# Danio rerio Uncharacterized protein LOC447817 (zgc:92161)

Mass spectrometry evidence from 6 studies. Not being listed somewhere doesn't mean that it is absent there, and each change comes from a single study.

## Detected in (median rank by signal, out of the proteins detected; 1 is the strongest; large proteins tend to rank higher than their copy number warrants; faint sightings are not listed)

* liver | rank 280 of 5200 (1 study)
* gastrointestinal tract | rank 340 of 1700 (1 study)
* gut | rank 320 of 480 (1 study)
* sperm | rank 1000 of 4700 (1 study)
* atrium | rank 2300 of 5300 (1 study)
* eye | rank 1800 of 2700 (1 study)
* ventricle | rank 3400 of 5000 (1 study)